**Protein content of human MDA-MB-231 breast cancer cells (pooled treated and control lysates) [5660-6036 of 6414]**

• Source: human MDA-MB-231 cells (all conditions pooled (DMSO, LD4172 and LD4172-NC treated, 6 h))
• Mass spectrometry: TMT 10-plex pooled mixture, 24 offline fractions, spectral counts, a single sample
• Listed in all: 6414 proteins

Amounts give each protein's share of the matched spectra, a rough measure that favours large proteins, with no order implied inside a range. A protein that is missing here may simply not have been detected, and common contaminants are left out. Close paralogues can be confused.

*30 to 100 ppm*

| symbol | name |
| --- | --- |
| ABCG2 | Broad substrate specificity ATP-binding cassette transporter ABCG2 |
| ACAP3 | Arf-GAP with coiled-coil, ANK repeat and PH domain-containing protein 3 |
| ACOT13 | Acyl-coenzyme A thioesterase 13 |
| ACTR5 | Actin-related protein 5 |
| AFMID | Kynurenine formamidase |
| AIG1 | Androgen-induced gene 1 protein |
| AKT1S1 | Proline-rich AKT1 substrate 1 |
| ALAS1 | 5-aminolevulinate synthase, non-specific, mitochondrial |
| ALG1 | Chitobiosyldiphosphodolichol beta-mannosyltransferase |
| ALKBH1 | Nucleic acid dioxygenase ALKBH1 |
| AMZ2 | Archaemetzincin-2 |
| ANKRD39 | Ankyrin repeat domain-containing protein 39 |
| APLF | Aprataxin and PNK-like factor |
| ARHGEF4 | Rho guanine nucleotide exchange factor 4 |
| ARL1 | ADP-ribosylation factor-like protein 1 |
| ARL2 | ADP-ribosylation factor-like protein 2 |
| ARMT1 | Damage-control phosphatase ARMT1 |
| ARSB | Arylsulfatase B |
| ASNSD1 | Asparagine synthetase domain-containing protein 1 |
| ATAD3B | ATPase family AAA domain-containing protein 3B |
| ATF1 | Cyclic AMP-dependent transcription factor ATF-1 |
| ATG3 | Ubiquitin-like-conjugating enzyme ATG3 |
| ATP2B2 | Plasma membrane calcium-transporting ATPase 2 |
| AVEN | Cell death regulator Aven |
| BAK1 | Bcl-2 homologous antagonist/killer |
| BCL11B | B-cell lymphoma/leukemia 11B |
| BIN3 | Bridging integrator 3 |
| BLOC1S1 | Biogenesis of lysosome-related organelles complex 1 subunit 1 |
| BPNT2 | Golgi-resident adenosine 3',5'-bisphosphate 3'-phosphatase |
| C2 | Complement C2 |
| C5orf24 | UPF0461 protein C5orf24 |
| C6orf47 | Uncharacterized protein C6orf47 |
| C9orf40 | Uncharacterized protein C9orf40 |
| CAB39L | Calcium-binding protein 39-like |
| CABIN1 | Calcineurin-binding protein cabin-1 |
| CBX2 | Chromobox protein homolog 2 |
| CCNY | Cyclin-Y |
| CD58 | Lymphocyte function-associated antigen 3 |
| CDC14A | Dual specificity protein phosphatase CDC14A |
| CDH1 | Cadherin-1 |
| CDKN2C | Cyclin-dependent kinase 4 inhibitor C |
| CELSR3 | Cadherin EGF LAG seven-pass G-type receptor 3 |
| CENPM | Centromere protein M |
| CENPV | Centromere protein V |
| CHCHD1 | Small ribosomal subunit protein mS37 |
| CHCHD7 | Coiled-coil-helix-coiled-coil-helix domain-containing protein 7 |
| CHKA | Choline kinase alpha |
| CISD1 | CDGSH iron-sulfur domain-containing protein 1 |
| CLCN4 | H(+)/Cl(-) exchange transporter 4 |
| CLDN4 | Claudin-4 |
| CMTM4 | CKLF-like MARVEL transmembrane domain-containing protein 4 |
| CNOT6 | CCR4-NOT transcription complex subunit 6 |
| CNOT7 | CCR4-NOT transcription complex subunit 7 |
| COL11A1 | Collagen alpha-1(XI) chain |
| COL18A1 | Collagen alpha-1(XVIII) chain |
| COL6A2 | Collagen alpha-2(VI) chain |
| COMMD10 | COMM domain-containing protein 10 |
| COMMD9 | COMM domain-containing protein 9 |
| COQ8B | Atypical kinase COQ8B, mitochondrial |
| COX20 | Cytochrome c oxidase assembly protein COX20, mitochondrial |
| CPA4 | Carboxypeptidase A4 |
| CPEB2 | Cytoplasmic polyadenylation element-binding protein 2 |
| CPN1 | Carboxypeptidase N catalytic chain |
| CREB1 | Cyclic AMP-responsive element-binding protein 1 |
| CRIP2 | Cysteine-rich protein 2 |
| CTSC | Dipeptidyl peptidase 1 |
| CUTA | Protein CutA |
| CYTH3 | Cytohesin-3 |
| DBF4 | Protein DBF4 homolog A |
| DCP1A | mRNA-decapping enzyme 1A |
| DCP2 | m7GpppN-mRNA hydrolase |
| DCTD | Deoxycytidylate deaminase |
| DCTPP1 | dCTP pyrophosphatase 1 |
| DDX39A | ATP-dependent RNA helicase DDX39A |
| DERPC | Decreased expression in renal and prostate cancer protein |
| DNAJA3 | DnaJ homolog subfamily A member 3, mitochondrial |
| DNAJC15 | DnaJ homolog subfamily C member 15 |
| DNASE1L1 | Deoxyribonuclease-1-like 1 |
| DUSP10 | Dual specificity protein phosphatase 10 |
| ECSIT | Evolutionarily conserved signaling intermediate in Toll pathway, mitochondrial |
| EED | Polycomb protein EED |
| EGFL7 | Epidermal growth factor-like protein 7 |
| ELF1 | ETS-related transcription factor Elf-1 |
| ENOPH1 | Enolase-phosphatase E1 |
| ERCC1 | DNA excision repair protein ERCC-1 |
| ERCC5 | DNA excision repair protein ERCC-5 |
| ETS1 | Protein C-ets-1 |
| ETV3 | ETS translocation variant 3 |
| ETV6 | Transcription factor ETV6 |
| EXTL2 | Exostosin-like 2 |
| EYA3 | Protein phosphatase EYA3 |
| FADS2 | Acyl-CoA 6-desaturase |
| FADS3 | Fatty acid desaturase 3 |
| FAM193B | Protein FAM193B |
| FAM32A | Protein FAM32A |
| FANCE | Fanconi anemia group E protein |
| FANCG | Fanconi anemia group G protein |
| FBN2 | Fibrillin-2 |
| FBXL12 | F-box/LRR-repeat protein 12 |
| FBXL17 | F-box/LRR-repeat protein 17 |
| FBXL4 | F-box/LRR-repeat protein 4 |
| FBXL8 | F-box/LRR-repeat protein 8 |
| FBXO7 | F-box only protein 7 |
| FCHO1 | F-BAR domain only protein 1 |
| FDFT1 | Squalene synthase |
| FGFR1OP2 | FGFR1 oncogene partner 2 |
| FOSB | Protein FosB |
| FRMPD3 | FERM and PDZ domain-containing protein 3 |
| FUT11 | GDP-fucose protein O-fucosyltransferase 4 |
| GATC | Glutamyl-tRNA(Gln) amidotransferase subunit C, mitochondrial |
| GDF15 | Growth/differentiation factor 15 |
| GEMIN6 | Gem-associated protein 6 |
| GEMIN8 | Gem-associated protein 8 |
| GGT5 | Glutathione hydrolase 5 proenzyme |
| GINM1 | Glycoprotein integral membrane protein 1 |
| GLA | Alpha-galactosidase A |
| GLIPR1 | Glioma pathogenesis-related protein 1 |
| GMEB2 | Glucocorticoid modulatory element-binding protein 2 |
| GNAQ | Guanine nucleotide-binding protein G(q) subunit alpha |
| GNG10 | Guanine nucleotide-binding protein G(I)/G(S)/G(O) subunit gamma-10 |
| GNG5 | Guanine nucleotide-binding protein G(I)/G(S)/G(O) subunit gamma-5 |
| GON7 | EKC/KEOPS complex subunit GON7 |
| GPAM | Glycerol-3-phosphate acyltransferase 1, mitochondrial |
| GPANK1 | G patch domain and ankyrin repeat-containing protein 1 |
| GPCPD1 | Glycerophosphocholine phosphodiesterase GPCPD1 |
| GRAMD1A | Protein Aster-A |
| GSK3B | Glycogen synthase kinase-3 beta |
| GTF2E2 | Transcription initiation factor IIE subunit beta |
| HACD2 | Very-long-chain (3R)-3-hydroxyacyl-CoA dehydratase 2 |
| HCFC2 | Host cell factor 2 |
| HDAC3 | Histone deacetylase 3 |
| HECW1 | E3 ubiquitin-protein ligase HECW1 |
| HID1 | Protein HID1 |
| HINT3 | Adenosine 5'-monophosphoramidase HINT3 |
| HLA-G | HLA class I histocompatibility antigen, alpha chain G |
| HMCN1 | Hemicentin-1 |
| HOMER1 | Homer protein homolog 1 |
| HSPB8 | Heat shock protein beta-8 |
| HYAL2 | Hyaluronidase-2 |
| ICAM2 | Intercellular adhesion molecule 2 |
| ICMT | Protein-S-isoprenylcysteine O-methyltransferase |
| IFT22 | Intraflagellar transport protein 22 homolog |
| IFT46 | Intraflagellar transport protein 46 homolog |
| IGFBP2 | Insulin-like growth factor-binding protein 2 |
| ING1 | Inhibitor of growth protein 1 |
| ING2 | Inhibitor of growth protein 2 |
| INO80 | Chromatin-remodeling ATPase INO80 |
| INTS9 | Integrator complex subunit 9 |
| IRF9 | Interferon regulatory factor 9 |
| ISOC2 | Isochorismatase domain-containing protein 2 |
| ITPKC | Inositol-trisphosphate 3-kinase C |
| ITPRIP | Inositol 1,4,5-trisphosphate receptor-interacting protein |
| JAGN1 | Protein jagunal homolog 1 |
| JCAD | Junctional cadherin 5-associated protein |
| JPH2 | Junctophilin-2 |
| JUNB | Transcription factor JunB |
| KATNAL1 | Katanin p60 ATPase-containing subunit A-like 1 |
| KATNBL1 | KATNB1-like protein 1 |
| KDELR1/KDELR2 | ER lumen protein-retaining receptor 1 |
| KIAA1191 | Putative monooxygenase p33MONOX |
| KLHDC2 | Kelch domain-containing protein 2 |
| KLHL21 | Kelch-like protein 21 |
| KNSTRN | Small kinetochore-associated protein |
| KRAS | GTPase KRas |
| KYAT1 | Kynurenine--oxoglutarate transaminase 1 |
| L2HGDH | L-2-hydroxyglutarate dehydrogenase, mitochondrial |
| LAMP5 | Lysosome-associated membrane glycoprotein 5 |
| LAMTOR2 | Ragulator complex protein LAMTOR2 |
| LCMT1 | Leucine carboxyl methyltransferase 1 |
| LCN2 | Neutrophil gelatinase-associated lipocalin |
| LLPH | Protein LLP homolog |
| MAK16 | Protein MAK16 homolog |
| MAP10 | Microtubule-associated protein 10 |
| MAP2 | Microtubule-associated protein 2 |
| MARCHF6 | E3 ubiquitin-protein ligase MARCHF6 |
| MARF1 | Meiosis regulator and mRNA stability factor 1 |
| MASP1 | Mannan-binding lectin serine protease 1 |
| MCAT | Malonyl-CoA-acyl carrier protein transacylase, mitochondrial |
| MCRS1 | Microspherule protein 1 |
| MDGA1 | MAM domain-containing glycosylphosphatidylinositol anchor protein 1 |
| MDM2 | E3 ubiquitin-protein ligase Mdm2 |
| MEA1 | Male-enhanced antigen 1 |
| MEAF6 | Chromatin modification-related protein MEAF6 |
| MED18 | Mediator of RNA polymerase II transcription subunit 18 |
| MED4 | Mediator of RNA polymerase II transcription subunit 4 |
| MEIOB | Meiosis-specific with OB domain-containing protein |
| MEX3C | RNA-binding E3 ubiquitin-protein ligase MEX3C |
| MICOS10 | MICOS complex subunit MIC10 |
| MID1IP1 | Mid1-interacting protein 1 |
| MIS18A | Protein Mis18-alpha |
| MLYCD | Malonyl-CoA decarboxylase, mitochondrial |
| MMACHC | Cyanocobalamin reductase / alkylcobalamin dealkylase |
| MRGBP | MRG/MORF4L-binding protein |
| MRM2 | rRNA methyltransferase 2, mitochondrial |
| MRPL12 | Large ribosomal subunit protein bL12m |
| MRPL30 | Large ribosomal subunit protein uL30m |
| MRPL36 | Large ribosomal subunit protein bL36m |
| MRPL54 | Large ribosomal subunit protein mL54 |
| MRPS30 | Large ribosomal subunit protein mL65 |
| MRPS34 | Small ribosomal subunit protein mS34 |
| MSRB3 | Methionine-R-sulfoxide reductase B3 |
| MTAP | S-methyl-5'-thioadenosine phosphorylase |
| MTF2 | Metal-response element-binding transcription factor 2 |
| MTFR1L | Mitochondrial fission regulator 1-like |
| MTMR14 | Phosphatidylinositol-3,5-bisphosphate 3-phosphatase MTMR14 |
| MTRES1 | Mitochondrial transcription rescue factor 1 |
| MTUS2 | Microtubule-associated tumor suppressor candidate 2 |
| MYCBP | c-Myc-binding protein |
| MYH15 | Myosin-15 |
| NAT1 | Arylamine N-acetyltransferase 1 |
| NAXD | ATP-dependent (S)-NAD(P)H-hydrate dehydratase |
| NCKAP5L | Nck-associated protein 5-like |
| NDUFA12 | NADH dehydrogenase [ubiquinone] 1 alpha subcomplex subunit 12 |
| NDUFA13 | NADH dehydrogenase [ubiquinone] 1 alpha subcomplex subunit 13 |
| NDUFA4 | Cytochrome c oxidase subunit NDUFA4 |
| NDUFA7 | NADH dehydrogenase [ubiquinone] 1 alpha subcomplex subunit 7 |
| NECTIN3 | Nectin-3 |
| NEIL2 | Endonuclease 8-like 2 |
| NEK6 | Serine/threonine-protein kinase Nek6 |
| NFATC1 | Nuclear factor of activated T-cells, cytoplasmic 1 |
| NFKBIL1 | NF-kappa-B inhibitor-like protein 1 |
| NGRN | Neugrin |
| NIPA1 | Magnesium transporter NIPA1 |
| NKIRAS2 | NF-kappa-B inhibitor-interacting Ras-like protein 2 |
| NR1H2 | Oxysterols receptor LXR-beta |
| NT5C3B | 7-methylguanosine phosphate-specific 5'-nucleotidase |
| NUDT1 | Oxidized purine nucleoside triphosphate hydrolase |
| NYAP1 | Neuronal tyrosine-phosphorylated phosphoinositide-3-kinase adapter 1 |
| OSGEPL1 | tRNA N6-adenosine threonylcarbamoyltransferase, mitochondrial |
| OTUD3 | OTU domain-containing protein 3 |
| PAAT | ATPase PAAT |
| PABIR1 | PPP2R1A-PPP2R2A-interacting phosphatase regulator 1 |
| PALMD | Palmdelphin |
| PAXIP1 | PAX-interacting protein 1 |
| PCCB | Propionyl-CoA carboxylase beta chain, mitochondrial |
| PCDHGB1 | Protocadherin gamma-B1 |
| PDE10A | cAMP and cAMP-inhibited cGMP 3',5'-cyclic phosphodiesterase 10A |
| PDF | Peptide deformylase, mitochondrial |
| PDLIM3 | PDZ and LIM domain protein 3 |
| PHKA2 | Phosphorylase b kinase regulatory subunit alpha, liver isoform |
| PHLDA1 | Pleckstrin homology-like domain family A member 1 |
| PHLPP1 | PH domain leucine-rich repeat-containing protein phosphatase 1 |
| PICK1 | PRKCA-binding protein |
| PIGU | GPI-anchor transamidase component PIGU |
| PLEK | Pleckstrin |
| PLEKHA2 | Pleckstrin homology domain-containing family A member 2 |
| PLEKHF2 | Pleckstrin homology domain-containing family F member 2 |
| PLEKHM1 | Pleckstrin homology domain-containing family M member 1 |
| PLXND1 | Plexin-D1 |
| PNPO | Pyridoxine-5'-phosphate oxidase |
| POLB | DNA polymerase beta |
| POLK | DNA polymerase kappa |
| POLR3E | DNA-directed RNA polymerase III subunit RPC5 |
| POMP | Proteasome maturation protein |
| PPP1R14B | Protein phosphatase 1 regulatory subunit 14B |
| PREB | Guanine nucleotide-exchange factor SEC12 |
| PRKAG2 | 5'-AMP-activated protein kinase subunit gamma-2 |
| PSMD7 | 26S proteasome non-ATPase regulatory subunit 7 |
| PSMG4 | Proteasome assembly chaperone 4 |
| PTDSS1 | Phosphatidylserine synthase 1 |
| PTGS2 | Prostaglandin G/H synthase 2 |
| PTRH1 | Peptidyl-tRNA hydrolase |
| QDPR | Dihydropteridine reductase |
| QTRT2 | Queuine tRNA-ribosyltransferase accessory subunit 2 |
| R3HDM4 | R3H domain-containing protein 4 |
| RAB1B | Ras-related protein Rab-1B |
| RALB | Ras-related protein Ral-B |
| RBMXL3 | RNA-binding motif protein, X-linked-like-3 |
| RCL1 | RNA 3'-terminal phosphate cyclase-like protein |
| RGS9 | Regulator of G-protein signaling 9 |
| RHEBL1 | GTPase RhebL1 |
| RHPN2 | Rhophilin-2 |
| RIDA | 2-iminobutanoate/2-iminopropanoate deaminase |
| RNF113A | E3 ubiquitin-protein ligase RNF113A |
| RNF115 | E3 ubiquitin-protein ligase RNF115 |
| RNF121 | E3 ubiquitin ligase RNF121 |
| RNF167 | E3 ubiquitin-protein ligase RNF167 |
| RNF216 | E3 ubiquitin-protein ligase RNF216 |
| RNF6 | E3 ubiquitin-protein ligase RNF6 |
| RPL7L1 | Ribosomal protein uL30-like |
| RPS6KB2 | Ribosomal protein S6 kinase beta-2 |
| RWDD2B | RWD domain-containing protein 2B |
| RWDD4 | RWD domain-containing protein 4 |
| SCLY | Selenocysteine lyase |
| SCML2 | Sex comb on midleg-like protein 2 |
| SDC2 | Syndecan-2 |
| SDCCAG8 | Serologically defined colon cancer antigen 8 |
| SELENOT | Thioredoxin reductase-like selenoprotein T |
| SEPHS1 | Selenide, water dikinase 1 |
| SEPTIN6 | Septin-6 |
| SFXN4 | Sideroflexin-4 |
| SGMS2 | Phosphatidylcholine:ceramide cholinephosphotransferase 2 |
| SIRT3 | NAD-dependent protein deacetylase sirtuin-3, mitochondrial |
| SLAMF7 | SLAM family member 7 |
| SLC25A15 | Mitochondrial ornithine transporter 1 |
| SLC7A2 | Cationic amino acid transporter 2 |
| SLIRP | SRA stem-loop-interacting RNA-binding protein, mitochondrial |
| SLX9 | Ribosome biogenesis protein SLX9 homolog |
| SMIM20 | Small integral membrane protein 20 |
| SNRPD1 | Small nuclear ribonucleoprotein Sm D1 |
| SOX11 | Transcription factor SOX-11 |
| SPG21 | Maspardin |
| SRF | Serum response factor |
| SSR1 | Translocon-associated protein subunit alpha |
| ST7 | Suppressor of tumorigenicity 7 protein |
| STAM | Signal transducing adapter molecule 1 |
| STARD9 | StAR-related lipid transfer protein 9 |
| STC1 | Stanniocalcin-1 |
| STING1 | Stimulator of interferon genes protein |
| STK11 | Serine/threonine-protein kinase STK11 |
| STK17B | Serine/threonine-protein kinase 17B |
| STOML1 | Stomatin-like protein 1 |
| STX2 | Syntaxin-2 |
| SUMO3 | Small ubiquitin-related modifier 3 |
| SUOX | Sulfite oxidase, mitochondrial |
| SUPT7L | STAGA complex 65 subunit gamma |
| TAB3 | TGF-beta-activated kinase 1 and MAP3K7-binding protein 3 |
| TBC1D16 | TBC1 domain family member 16 |
| TCAF2 | TRPM8 channel-associated factor 2 |
| TESK1 | Dual specificity testis-specific protein kinase 1 |
| TEX11 | Testis-expressed protein 11 |
| TGFBR1 | TGF-beta receptor type-1 |
| THG1L | Probable tRNA(His) guanylyltransferase |
| TIGAR | Fructose-2,6-bisphosphatase TIGAR |
| TIMM10B | Mitochondrial import inner membrane translocase subunit Tim10 B |
| TLR3 | Toll-like receptor 3 |
| TMCO1 | Calcium load-activated calcium channel |
| TMEM115 | Transmembrane protein 115 |
| TMEM167B | Protein kish-B |
| TMEM248 | Transmembrane protein 248 |
| TMEM97 | Sigma intracellular receptor 2 |
| TMPPE | Transmembrane protein with metallophosphoesterase domain |
| TNFRSF11B | Tumor necrosis factor receptor superfamily member 11B |
| TNFSF9 | Tumor necrosis factor ligand superfamily member 9 |
| TPMT | Thiopurine S-methyltransferase |
| TRAK1 | Trafficking kinesin-binding protein 1 |
| TRAPPC2L | Trafficking protein particle complex subunit 2-like protein |
| TRIM36 | E3 ubiquitin-protein ligase TRIM36 |
| TRIM65 | E3 ubiquitin-protein ligase TRIM65 |
| TSHZ1 | Teashirt homolog 1 |
| TSPAN14 | Tetraspanin-14 |
| TSPAN3 | Tetraspanin-3 |
| TTC33 | Tetratricopeptide repeat protein 33 |
| TTC9C | Tetratricopeptide repeat protein 9C |
| TUT1 | Speckle targeted PIP5K1A-regulated poly(A) polymerase |
| TWSG1 | Twisted gastrulation protein homolog 1 |
| UBAP1 | Ubiquitin-associated protein 1 |
| UBE2E1 | Ubiquitin-conjugating enzyme E2 E1 |
| UBE2H | Ubiquitin-conjugating enzyme E2 H |
| UBE2R2 | Ubiquitin-conjugating enzyme E2 R2 |
| UBFD1 | Ubiquitin domain-containing protein UBFD1 |
| UFC1 | Ubiquitin-fold modifier-conjugating enzyme 1 |
| ULBP3 | UL16-binding protein 3 |
| USP6NL | USP6 N-terminal-like protein |
| UTP11 | Probable U3 small nucleolar RNA-associated protein 11 |
| UTP18 | U3 small nucleolar RNA-associated protein 18 homolog |
| VCF1 | Protein VCF1 |
| VDR | Vitamin D3 receptor |
| VPS25 | Vacuolar protein-sorting-associated protein 25 |
| VPS26C | Vacuolar protein sorting-associated protein 26C |
| VPS41 | Vacuolar protein sorting-associated protein 41 homolog |
| WARS2 | Tryptophan--tRNA ligase, mitochondrial |
| WDR35 | WD repeat-containing protein 35 |
| WDR45B | WD repeat domain phosphoinositide-interacting protein 3 |
| WNT5A | Protein Wnt-5a |
| WRAP73 | WD repeat-containing protein WRAP73 |
| XYLT2 | Xylosyltransferase 2 |
| YAE1 | Protein YAE1 homolog |
| YBEY | Endoribonuclease YbeY |
| YIF1B | Protein YIF1B |
| YIPF5 | Protein YIPF5 |
| ZFAND3 | AN1-type zinc finger protein 3 |
| ZNF143 | Zinc finger protein 143 |
| ZNF207 | BUB3-interacting and GLEBS motif-containing protein ZNF207 |
| ZNF316 | Zinc finger protein 316 |
| ZNF346 | Zinc finger protein 346 |
| ZNF407 | Zinc finger protein 407 |